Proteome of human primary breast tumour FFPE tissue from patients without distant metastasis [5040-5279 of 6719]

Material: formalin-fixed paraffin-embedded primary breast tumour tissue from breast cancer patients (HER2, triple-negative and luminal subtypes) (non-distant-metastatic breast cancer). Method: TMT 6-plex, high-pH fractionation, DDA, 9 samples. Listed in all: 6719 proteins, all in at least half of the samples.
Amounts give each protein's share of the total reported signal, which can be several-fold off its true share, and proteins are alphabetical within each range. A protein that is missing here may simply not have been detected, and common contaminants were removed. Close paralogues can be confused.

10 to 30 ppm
Symbol	Accession	Name
A2ML1	A8K2U0	Alpha-2-macroglobulin-like protein 1
ABCB4	P21439	Phosphatidylcholine translocator ABCB4
ABT1	Q9ULW3	Activator of basal transcription 1
ADA2	Q9NZK5	Adenosine deaminase 2
ADCK1	Q86TW2	AarF domain-containing protein kinase 1
AGPAT5	Q9NUQ2	1-acyl-sn-glycerol-3-phosphate acyltransferase epsilon
ANK1	P16157	Ankyrin-1
ANXA8L1	Q5VT79	Annexin A8-like protein 1
ANXA9	O76027	Annexin A9
AP5S1	Q9NUS5	AP-5 complex subunit sigma-1
APOOL	A0A087WUX8	MICOS complex subunit MIC27
ATP2A1	O14983	Sarcoplasmic/endoplasmic reticulum calcium ATPase 1
BBS1	Q8NFJ9	BBSome complex member BBS1
BOD1	Q96IK1	Biorientation of chromosomes in cell division protein 1
BSDC1	Q9NW68	BSD domain-containing protein 1
C19orf47	Q8N9M1	Uncharacterized protein C19orf47
C9orf72	Q96LT7	Guanine nucleotide exchange factor C9orf72
CAV2	P51636	Caveolin-2
CCDC85C	A6NKD9	Coiled-coil domain-containing protein 85C
CCDC91	Q7Z6B0	Coiled-coil domain-containing protein 91
CD3E	P07766	T-cell surface glycoprotein CD3 epsilon chain
CEACAM1	P13688	Cell adhesion molecule CEACAM1
CFAP298	P57076	Cilia- and flagella-associated protein 298
CHD2	O14647	Chromodomain-helicase-DNA-binding protein 2
CHD8	Q9HCK8	Chromodomain-helicase-DNA-binding protein 8
CHI3L1	P36222	Chitinase-3-like protein 1
CLDN3	O15551	Claudin-3
CLP1	E9PL17	Polyribonucleotide 5'-hydroxyl-kinase Clp1
COL11A2	P13942	Collagen alpha-2(XI) chain
COL8A1	P27658	Collagen alpha-1(VIII) chain
CRLF3	Q8IUI8	Cytokine receptor-like factor 3
CTSF	Q9UBX1	Cathepsin F
CYLD	Q9NQC7	Ubiquitin carboxyl-terminal hydrolase CYLD
DAAM1	Q9Y4D1	Disheveled-associated activator of morphogenesis 1
DCAF13	A0A087WT20	DDB1- and CUL4-associated factor 13
DCTD	P32321	Deoxycytidylate deaminase
DENND1A	Q8TEH3	DENN domain-containing protein 1A
DHPS	P49366	Deoxyhypusine synthase
DNAJA4	Q8WW22	DnaJ homolog subfamily A member 4
DNTTIP1	Q9H147	Deoxynucleotidyltransferase terminal-interacting protein 1
DPCD	Q9BVM2	Protein DPCD
DPH1	Q9BZG8	2-(3-amino-3-carboxypropyl)histidine synthase subunit 1
DRAP1	C9JCC6	Dr1-associated corepressor
DUS2	Q9NX74	tRNA-dihydrouridine(20) synthase [NAD(P)+]-like
E9PCH4	E9PCH4	Rap guanine nucleotide exchange factor 6
ECM2	O94769	Extracellular matrix protein 2
EP400	Q96L91	E1A-binding protein p400
ESS2	Q96DF8	Splicing factor ESS-2 homolog
EXOSC1	Q9Y3B2	Exosome complex component CSL4
FAM210B	Q96KR6	Protein FAM210B, mitochondrial
FBXL18	Q96ME1	F-box/LRR-repeat protein 18
FBXL8	Q96CD0	F-box/LRR-repeat protein 8
FCGR1A	P12314	High affinity immunoglobulin gamma Fc receptor I
FERRY3	Q9NQ89	Ferry endosomal RAB5 effector complex subunit 3
FES	P07332	Tyrosine-protein kinase Fes/Fps
FGGY	Q96C11	FGGY carbohydrate kinase domain-containing protein
GASK1B	Q6UWH4	Golgi-associated kinase 1B
GEMIN8	Q9NWZ8	Gem-associated protein 8
GLCE	O94923	D-glucuronyl C5-epimerase
GNPAT	O15228	Dihydroxyacetone phosphate acyltransferase
GPR89B	P0CG08	Golgi pH regulator B
GPRC5C	A8MXZ4	G-protein-coupled receptor family C group 5 member C
GPT	P24298	Alanine aminotransferase 1
GSDME	O60443	Gasdermin-E
GSTA4	O15217	Glutathione S-transferase A4
GSTCD	Q8NEC7	Glutathione S-transferase C-terminal domain-containing protein
HACD2	Q6Y1H2	Very-long-chain (3R)-3-hydroxyacyl-CoA dehydratase 2
HACL1	Q9UJ83	2-hydroxyacyl-CoA lyase 1
HDDC2	Q7Z4H3	5'-deoxynucleotidase HDDC2
HECA	Q9UBI9	Headcase protein homolog
HERC5	Q9UII4	E3 ISG15--protein ligase HERC5
HIF1AN	Q9NWT6	Hypoxia-inducible factor 1-alpha inhibitor
HIKESHI	Q53FT3	Protein Hikeshi
HPS5	Q9UPZ3	BLOC-2 complex member HPS5
IFT70A	Q86WT1	Intraflagellar transport protein 70A
IGKV3-15	P01624	Immunoglobulin kappa variable 3-15
INPP4A	Q96PE3	Inositol polyphosphate-4-phosphatase type I A
ITGB7	P26010	Integrin beta-7
ITPKB	P27987	Inositol-trisphosphate 3-kinase B
ITPRID2	P28290	Protein ITPRID2
ITSN2	Q9NZM3	Intersectin-2
KAT8	Q9H7Z6	Histone acetyltransferase KAT8
KATNB1	Q9BVA0	Katanin p80 WD40 repeat-containing subunit B1
KCTD15	Q96SI1	BTB/POZ domain-containing protein KCTD15
KIAA0319L	Q8IZA0	Dyslexia-associated protein KIAA0319-like protein
KIF16B	Q96L93	Kinesin-like protein KIF16B
LCK	P06239	Tyrosine-protein kinase Lck
LDHC	P07864	L-lactate dehydrogenase C chain
LGALSL	Q3ZCW2	Galectin-related protein
LIME1	Q9H400	Lck-interacting transmembrane adapter 1
LIMK2	P53671	LIM domain kinase 2
LPIN1	Q14693	Phosphatidate phosphatase LPIN1
LUZP1	Q86V48	Leucine zipper protein 1
MAD1L1	Q9Y6D9	Mitotic spindle assembly checkpoint protein MAD1
MADD	Q8WXG6	MAP kinase-activating death domain protein
MANBAL	Q9NQG1	Protein MANBAL
MAP3K20	Q9NYL2	Mitogen-activated protein kinase kinase kinase 20
MARCHF5	Q9NX47	E3 ubiquitin-protein ligase MARCHF5
MDN1	Q9NU22	Midasin
MEAF6	Q9HAF1	Chromatin modification-related protein MEAF6
METTL15	A6NJ78	12S rRNA N(4)-cytidine methyltransferase METTL15
MFN1	Q8IWA4	Mitofusin-1
MFSD1	Q9H3U5	Lysosomal dipeptide transporter MFSD1
MGME1	Q9BQP7	Mitochondrial genome maintenance exonuclease 1
MICAL2	O94851	[F-actin]-monooxygenase MICAL2
MMP9	P14780	Matrix metalloproteinase-9
MRM1	Q6IN84	rRNA methyltransferase 1, mitochondrial
MYL3	P08590	Myosin light chain 3
NANP	Q8TBE9	N-acylneuraminate-9-phosphatase
NCAPD2	Q15021	Condensin complex subunit 1
NCKIPSD	Q9NZQ3	NCK-interacting protein with SH3 domain
NEDD1	Q8NHV4	Protein NEDD1
NEU1	Q99519	Sialidase-1
NFIA	Q12857	Nuclear factor 1 A-type
NPNT	D6RH31	Nephronectin
NSA2	O95478	Ribosome biogenesis protein NSA2 homolog
NUPL2	C9JYA1	Nucleoporin-like protein 2
OLFM4	Q6UX06	Olfactomedin-4
OSBPL11	Q9BXB4	Oxysterol-binding protein-related protein 11
OVCA2	Q8WZ82	Esterase OVCA2
PAIP2	Q9BPZ3	Polyadenylate-binding protein-interacting protein 2
PALMD	Q9NP74	Palmdelphin
PARD3	Q8TEW0	Partitioning defective 3 homolog
PARVG	Q9HBI0	Gamma-parvin
PATJ	Q8NI35	InaD-like protein
PCF11	O94913	Pre-mRNA cleavage complex 2 protein Pcf11
PCID2	Q5JVF3	PCI domain-containing protein 2
PDCD11	Q14690	Protein RRP5 homolog
PDCL	Q13371	Phosducin-like protein
PDE5A	O76074	cGMP-specific 3',5'-cyclic phosphodiesterase
PDSS2	Q86YH6	All trans-polyprenyl-diphosphate synthase PDSS2
PEX3	P56589	Peroxisomal biogenesis factor 3
PGS1	Q32NB8	CDP-diacylglycerol--glycerol-3-phosphate 3-phosphatidyltransferase, mitochondrial
PHACTR4	Q8IZ21	Phosphatase and actin regulator 4
PHRF1	Q9P1Y6	PHD and RING finger domain-containing protein 1
PIGU	Q9H490	GPI-anchor transamidase component PIGU
PIK3R2	O00459	Phosphatidylinositol 3-kinase regulatory subunit beta
PKP1	Q13835	Plakophilin-1
PLA2G4A	P47712	Cytosolic phospholipase A2
PLEKHA1	Q9HB21	Pleckstrin homology domain-containing family A member 1
PLEKHA5	Q9HAU0	Pleckstrin homology domain-containing family A member 5
PLEKHH3	Q7Z736	Pleckstrin homology domain-containing family H member 3
PLEKHO1	Q53GL0	Pleckstrin homology domain-containing family O member 1
PLPP2	O43688	Phospholipid phosphatase 2
POLRMT	O00411	DNA-directed RNA polymerase, mitochondrial
POMGNT1	Q8WZA1	Protein O-linked-mannose beta-1,2-N-acetylglucosaminyltransferase 1
PPCDC	Q96CD2	Phosphopantothenoylcysteine decarboxylase
PPP1CC	P36873	Serine/threonine-protein phosphatase PP1-gamma catalytic subunit
PPP1R14A	Q96A00	Protein phosphatase 1 regulatory subunit 14A
PRR15	Q8IV56	Proline-rich protein 15
PRTFDC1	Q9NRG1	Phosphoribosyltransferase domain-containing protein 1
PTK2B	Q14289	Protein-tyrosine kinase 2-beta
PTPRE	P23469	Receptor-type tyrosine-protein phosphatase epsilon
PUS3	Q9BZE2	tRNA pseudouridine(38/39) synthase
PXK	Q7Z7A4	PX domain-containing protein kinase-like protein
QTRT2	Q9H974	Queuine tRNA-ribosyltransferase accessory subunit 2
RAB3IL1	Q8TBN0	Guanine nucleotide exchange factor for Rab-3A
RAB6B	Q9NRW1	Ras-related protein Rab-6B
RBIS	Q8N0T1	Ribosomal biogenesis factor
RGS19	P49795	Regulator of G-protein signaling 19
RHPN2	Q8IUC4	Rhophilin-2
RIOK1	Q9BRS2	Serine/threonine-protein kinase RIO1
RIOX2	Q8IUF8	Ribosomal oxygenase 2
RIPOR1	Q6ZS17	Rho family-interacting cell polarization regulator 1
RNASE3	P12724	Eosinophil cationic protein
RNF114	Q9Y508	E3 ubiquitin-protein ligase RNF114
RNF185	Q96GF1	E3 ubiquitin-protein ligase RNF185
RPAP1	Q9BWH6	RNA polymerase II-associated protein 1
RPRD1A	Q96P16	Regulation of nuclear pre-mRNA domain-containing protein 1A
RPS29	P62273	Small ribosomal subunit protein uS14
RPS6KB1	P23443	Ribosomal protein S6 kinase beta-1
RRP15	Q9Y3B9	RRP15-like protein
SAMD1	Q6SPF0	Sterile alpha motif domain-containing protein 1
SAPCD2	Q86UD0	Suppressor APC domain-containing protein 2
SBNO1	A3KN83	Protein strawberry notch homolog 1
SDC1	P18827	Syndecan-1
SDCBP	G5EA09	Syndecan binding protein (Syntenin), isoform CRA_a
SEMA4B	Q9NPR2	Semaphorin-4B
SFT2D2	O95562	Vesicle transport protein SFT2B
SFXN4	Q6P4A7	Sideroflexin-4
SHOC2	Q9UQ13	Leucine-rich repeat protein SHOC-2
SLC25A44	E9PGQ0	Solute carrier family 25 member 44
SLC27A2	O14975	Long-chain fatty acid transport protein 2
SLC29A1	Q99808	Equilibrative nucleoside transporter 1
SNUPN	O95149	Snurportin-1
SP1	P08047	Transcription factor Sp1
SPEN	Q96T58	Msx2-interacting protein
SPG11	Q96JI7	Spatacsin
SPINT2	O43291	Kunitz-type protease inhibitor 2
SRGAP1	Q7Z6B7	SLIT-ROBO Rho GTPase-activating protein 1
ST3GAL1	Q11201	CMP-N-acetylneuraminate-beta-galactosamide-alpha-2,3-sialyltransferase 1
STAG1	Q8WVM7	Cohesin subunit SA-1
SUGP1	Q8IWZ8	SURP and G-patch domain-containing protein 1
SULF2	Q8IWU5	Extracellular sulfatase Sulf-2
SYNPO	Q8N3V7	Synaptopodin
TAF6L	Q9Y6J9	TAF6-like RNA polymerase II p300/CBP-associated factor-associated factor 65 kDa subunit 6L
TAF9	Q16594	Transcription initiation factor TFIID subunit 9
TFB1M	Q8WVM0	Dimethyladenosine transferase 1, mitochondrial
TGFBR1	P36897	TGF-beta receptor type-1
TGOLN2	O43493	Trans-Golgi network integral membrane protein 2
THADA	Q6YHU6	tRNA (32-2'-O)-methyltransferase regulator THADA
THEMIS2	Q5TEJ8	Protein THEMIS2
TIMM17A	Q99595	Mitochondrial import inner membrane translocase subunit Tim17-A
TMCC1	O94876	Transmembrane and coiled-coil domains protein 1
TMEM102	Q8N9M5	Transmembrane protein 102
TMEM135	Q86UB9	Transmembrane protein 135
TMEM14C	Q9P0S9	Transmembrane protein 14C
TMEM179B	Q7Z7N9	Transmembrane protein 179B
TMEM223	A0PJW6	Transmembrane protein 223
TOR1B	O14657	Torsin-1B
TRAFD1	O14545	TRAF-type zinc finger domain-containing protein 1
TRBV28	A0A087WZV8	Protein TRBV28
TRMT11	Q7Z4G4	tRNA (guanine(10)-N(2))-methyltransferase TRMT11
TRMT2A	F2Z2W7	tRNA (uracil-5-)-methyltransferase homolog A
TRMU	O75648	Mitochondrial tRNA-specific 2-thiouridylase 1
TTC4	Q5TA95	Tetratricopeptide repeat domain 4, isoform CRA_a
TTC5	Q8N0Z6	Tetratricopeptide repeat protein 5
TUBGCP4	Q9UGJ1	Gamma-tubulin complex component 4
TVP23C	Q96ET8	Golgi apparatus membrane protein TVP23 homolog C
TXN2	Q99757	Thioredoxin, mitochondrial
TYW1	Q9NV66	S-adenosyl-L-methionine-dependent tRNA 4-demethylwyosine synthase TYW1
UBE2E1	P51965	Ubiquitin-conjugating enzyme E2 E1
UBE2G1	P62253	Ubiquitin-conjugating enzyme E2 G1
UBL3	O95164	Ubiquitin-like protein 3
ULK3	Q6PHR2	Serine/threonine-protein kinase ULK3
UNC119B	A6NIH7	Protein unc-119 homolog B
USP16	Q9Y5T5	Ubiquitin carboxyl-terminal hydrolase 16
USP30	Q70CQ3	Ubiquitin carboxyl-terminal hydrolase 30
UTP11	Q9Y3A2	Probable U3 small nucleolar RNA-associated protein 11
UTP25	Q68CQ4	U3 small nucleolar RNA-associated protein 25 homolog
UVRAG	Q9P2Y5	UV radiation resistance-associated gene protein
VASN	Q6EMK4	Vasorin
VKORC1L1	Q8N0U8	Vitamin K epoxide reductase complex subunit 1-like protein 1
VPS13B	Q7Z7G8	Intermembrane lipid transfer protein VPS13B
VSNL1	P62760	Visinin-like protein 1
WDR55	Q9H6Y2	WD repeat-containing protein 55
WIPI1	Q5MNZ9	WD repeat domain phosphoinositide-interacting protein 1
XPC	Q01831	DNA repair protein complementing XP-C cells
ZAP70	P43403	Tyrosine-protein kinase ZAP-70
ZSWIM8	A7E2V4	Zinc finger SWIM domain-containing protein 8